# yxkC (Uncharacterized protein YxkC), Bacillus subtilis

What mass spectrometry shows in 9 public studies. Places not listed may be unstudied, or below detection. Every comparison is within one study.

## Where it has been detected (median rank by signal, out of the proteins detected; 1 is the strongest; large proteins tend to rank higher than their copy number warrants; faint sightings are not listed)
cultured cells — rank 100 of 1700 (5 studies, 54 to 220)
pellicle biofilm — rank 190 of 2500 (1 study)
spores and germinating cells — rank 980 of 1500 (1 study)

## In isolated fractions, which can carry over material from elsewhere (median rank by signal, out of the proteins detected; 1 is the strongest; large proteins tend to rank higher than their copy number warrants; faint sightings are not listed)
cultured cells, cytosol — rank 140 of 930 (2 studies, 75 to 210)
cultured cells, soluble fraction — rank 230 of 1700 (1 study)

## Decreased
Bacillus subtilis PY79 wild-type cells; 3% ethanol (60 min) vs untreated: 2× (n=3)
Bacillus subtilis PY79 cells with clean deletion of rsbRA-rsbS and all other stressosome components; 3% ethanol (60 min) vs untreated, in stressosome deletion strain: 3× (n=3)
Bacillus subtilis PY79 cells with stop codons in rsbRA and rsbS and deletion of other stressosome components; 3% ethanol (60 min) vs untreated, in rsbRA/rsbS stop-codon strain: 3.8× (n=3)
Bacillus subtilis cultures grown in LB medium at 37 °C; 60 min at 54 °C vs before heat shock, wild type: 1.9× (n=3)
Bacillus subtilis cultures grown in LB medium at 37 °C; ymcA deletion vs wild type, 60 min after shift to 54 °C: 1.9× (n=3)
Bacillus subtilis 168 cells grown in LB; ymcA deletion vs wild type, late exponential phase: 3.8× (n=4)
pellicle biofilm of Bacillus subtilis NCIB 3610; 20 h vs 8 h of biofilm growth: 3.2× (n=3)
pellicle biofilm of Bacillus subtilis NCIB 3610; 32 h vs 8 h of biofilm growth: 10× (n=3)